## Cndp1, Beta-Ala-His dipeptidase in Rattus norvegicus

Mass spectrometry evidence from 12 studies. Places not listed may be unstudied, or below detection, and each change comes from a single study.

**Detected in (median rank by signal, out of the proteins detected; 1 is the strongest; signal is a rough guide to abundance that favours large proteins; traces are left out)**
urine  rank 190 of 1900 (1 study)
NR8383 cells  rank 1500 of 6000 (1 study)
kidney  rank 1500 of 5100 (5 studies, 1100 to 2400)
kidney tubules  rank 2400 of 5900 (1 study)
frontal cortex  rank 3800 of 6700 (1 study)
neurointermediate lobe of pituitary  rank 4800 of 7400 (2 studies, 4700 to 4900)

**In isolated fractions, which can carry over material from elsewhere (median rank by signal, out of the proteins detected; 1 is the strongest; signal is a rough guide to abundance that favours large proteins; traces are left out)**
juxtamedullary renal cortex, depleted of abundant proteins  rank 240 of 1500 (1 study)
outer renal cortex, depleted of abundant proteins  rank 400 of 1500 (1 study)

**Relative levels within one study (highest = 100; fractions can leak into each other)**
kidney 100, lung 5, testis 4

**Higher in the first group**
NHE6 knockout vs wild type, in hippocampus of young (1.5-month-old) male rats: 1.4x (n=7)
NHE6 knockout vs wild type, in hippocampus of 8.5-month-old male rats: 1.6x (n=7)

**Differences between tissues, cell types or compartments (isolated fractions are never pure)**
kidney vs lung, in Rattus norvegicus: 5.4x higher (n=8, technical repeats)
tubules vs glomeruli, after ex vivo perifusion, in Rattus norvegicus: 16x higher (n=3)
lung vs kidney, in Rattus norvegicus: 19x lower (n=4)
testis vs kidney, in Rattus norvegicus: 26x lower (n=4)